## Protein abundance in human HEK293T cell lysates (input for SILAC immunoprecipitation) (rows 1–198 of 1988)

Human HEK293T cells, an embryonic kidney-derived line, were grown in light or heavy SILAC medium. They were transfected with FLAG-tagged ZSWIM4 or ZSWIM6, or with a FLAG-only control, and the lysates were sampled before immunoprecipitation. ZSWIM4 is a zinc finger SWIM-domain protein that acts as a substrate receptor of a Cullin-2 RING ubiquitin ligase and promotes the degradation of the BMP signalling mediator SMAD1. These lysates therefore represent the general cellular proteome and not the bait-bound complexes.

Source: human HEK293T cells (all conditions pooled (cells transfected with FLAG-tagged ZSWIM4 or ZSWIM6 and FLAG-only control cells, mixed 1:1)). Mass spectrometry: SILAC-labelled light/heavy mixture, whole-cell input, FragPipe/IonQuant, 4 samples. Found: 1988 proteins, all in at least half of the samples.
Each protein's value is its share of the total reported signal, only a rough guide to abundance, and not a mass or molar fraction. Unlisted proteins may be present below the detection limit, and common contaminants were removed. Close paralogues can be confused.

1. PTMA | 3.3%
2. RPLP2 | 3.3%
3. ENO1 | 2.6%
4. TXN | 2.4%
5. CALM1 | 2.3%
6. CKB | 1.8%
7. CFL1 | 1.6%
8. HSPD1 | 1.5%
9. NCL | 1.4%
10. RANBP1 | 1.3%
11. EEF1B2 | 1.2%
12. LDHB | 1.1%
13. YBX3 | 1.1%
14. PPIA | 1.1%
15. EIF5A | 1%
16. HSPE1 | 0.87%
17. FUS | 0.87%
18. YWHAE | 0.85%
19. HMGB1 | 0.82%
20. SERBP1 | 0.8%
21. HSPA8 | 0.73%
22. ACTB | 0.71%
23. RPLP1 | 0.7%
24. HDGF | 0.68%
25. PGK1 | 0.67%
26. TPI1 | 0.66%
27. STMN1 | 0.65%
28. HSPA1A | 0.64%
29. ALDOA | 0.61%
30. NPM1 | 0.6%
31. PFN1 | 0.59%
32. HSP90AB1 | 0.57%
33. FAU | 0.56%
34. STIP1 | 0.52%
35. MDH2 | 0.52%
36. RAN | 0.5%
37. GAPDH | 0.48%
38. HSP90AA1 | 0.47%
39. C1QBP | 0.44%
40. UBB | 0.44%
41. YWHAB | 0.42%
42. PGAM1 | 0.42%
43. EEF1A1 | 0.41%
44. YBX1 | 0.39%
45. HINT1 | 0.38%
46. EIF4H | 0.38%
47. PRDX1 | 0.37%
48. YWHAZ | 0.37%
49. H1-4 | 0.36%
50. UBA1 | 0.35%
51. RPL23A | 0.35%
52. HNRNPD | 0.33%
53. RPL4 | 0.33%
54. SRSF1 | 0.33%
55. SUB1 | 0.33%
56. UCHL1 | 0.33%
57. CALR | 0.32%
58. PAICS | 0.32%
59. TUBB | 0.32%
60. MARCKS | 0.32%
61. MRPL12 | 0.32%
62. SSB | 0.32%
63. ST13 | 0.31%
64. ARHGDIA | 0.31%
65. HSPA9 | 0.31%
66. RPL5 | 0.3%
67. LDHA | 0.3%
68. PKM | 0.29%
69. PEBP1 | 0.27%
70. EEF1D | 0.27%
71. RPL12 | 0.26%
72. PHGDH | 0.25%
73. SET | 0.25%
74. RPL6 | 0.24%
75. GSTP1 | 0.24%
76. PRKCSH | 0.24%
77. HSPA5 | 0.23%
78. PDIA3 | 0.23%
79. NAP1L1 | 0.23%
80. RPS8 | 0.22%
81. RBM8A | 0.22%
82. FUBP1 | 0.22%
83. ATP5F1A | 0.21%
84. TUBA1B | 0.21%
85. HSPA4 | 0.21%
86. SLC25A5 | 0.21%
87. HNRNPU | 0.21%
88. RPL9 | 0.2%
89. TPM3 | 0.2%
90. SMAP | 0.2%
91. EIF3G | 0.2%
92. TPM4 | 0.2%
93. PDCD5 | 0.2%
94. RPL11 | 0.19%
95. PDIA6 | 0.19%
96. PARK7 | 0.19%
97. RPS28 | 0.19%
98. RPS12 | 0.18%
99. EWSR1 | 0.18%
100. RPL10A | 0.18%
101. TMPO | 0.18%
102. RPS19 | 0.18%
103. NUCKS1 | 0.18%
104. PPA1 | 0.17%
105. BTF3 | 0.17%
106. CLIC1 | 0.17%
107. NACA | 0.16%
108. HNRNPK | 0.16%
109. CA2 | 0.16%
110. RPS17 | 0.16%
111. HNRNPAB | 0.16%
112. ABRACL | 0.16%
113. ACAT1 | 0.15%
114. MTPN | 0.15%
115. MIF | 0.15%
116. TPD52 | 0.15%
117. PARP1 | 0.14%
118. MAP4 | 0.14%
119. NASP | 0.14%
120. KHSRP | 0.14%
121. ERP29 | 0.14%
122. TBCA | 0.14%
123. NAP1L4 | 0.14%
124. RCN1 | 0.14%
125. RPL7 | 0.14%
126. RPL7A | 0.14%
127. PFDN2 | 0.13%
128. RPS14 | 0.13%
129. EEF2 | 0.13%
130. TRIM28 | 0.13%
131. HMGB3 | 0.13%
132. ATP5F1B | 0.13%
133. NME1 | 0.13%
134. EEF1G | 0.13%
135. PRDX5 | 0.12%
136. HSP90B1 | 0.12%
137. COX5B | 0.12%
138. DDX39B | 0.12%
139. RPS2 | 0.12%
140. ENSA | 0.12%
141. XRCC6 | 0.12%
142. P4HB | 0.12%
143. HNRNPA1 | 0.12%
144. CARHSP1 | 0.12%
145. DBI | 0.12%
146. DNAJC8 | 0.12%
147. RPS3A | 0.12%
148. SRSF2 | 0.12%
149. VDAC1 | 0.12%
150. HNRNPA2B1 | 0.11%
151. EIF4B | 0.11%
152. ANP32A | 0.11%
153. HMGN5 | 0.11%
154. GORASP2 | 0.11%
155. FKBP3 | 0.11%
156. CHMP5 | 0.11%
157. ATIC | 0.11%
158. AHCY | 0.11%
159. AK2 | 0.11%
160. EIF1 | 0.11%
161. CALU | 0.11%
162. RPS10 | 0.11%
163. IMPDH2 | 0.11%
164. PSMA7 | 0.11%
165. CIRBP | 0.1%
166. RPS25 | 0.1%
167. CDC37 | 0.1%
168. EIF2S2 | 0.1%
169. CFL2 | 0.1%
170. UQCRB | 0.1%
171. RPL3 | 0.099%
172. RPL39 | 0.098%, seen in 3 of 4
173. NME2 | 0.098%
174. RPL17 | 0.098%
175. EZR | 0.098%
176. YWHAQ | 0.098%
177. PPIF | 0.097%
178. TFG | 0.096%
179. PA2G4 | 0.096%
180. COX5A | 0.096%
181. XRCC5 | 0.096%
182. PDCD6IP | 0.095%
183. EIF4EBP1 | 0.094%
184. TKT | 0.094%
185. TXNDC17 | 0.093%
186. EIF3J | 0.092%
187. SYAP1 | 0.091%
188. RTRAF | 0.091%
189. JPT1 | 0.091%
190. RAB1A | 0.091%
191. ERH | 0.091%
192. LARP1 | 0.091%
193. RANBP3 | 0.09%
194. YARS1 | 0.089%
195. VCP | 0.089%
196. PLS3 | 0.087%
197. RPL38 | 0.087%
198. DDX17 | 0.086%

The top of the list is typical of a proliferating cultured cell line. It is dominated by glycolytic enzymes (ENO1, PGK1, TPI1, ALDOA, GAPDH, PGAM1, LDHB), chaperones (HSPD1, HSPE1, HSPA8, HSP90AA1, HSP90AB1) and translation factors. Abundant nuclear proteins such as prothymosin alpha, nucleolin and nucleophosmin also rank high. The cells were transiently overexpressing tagged constructs, which may slightly perturb the proteome. Values are each protein's share of the total measured intensity, not absolute amounts. The four replicates are inputs from forward and reverse SILAC experiments with two baits in a single cell line, not independent biological sources.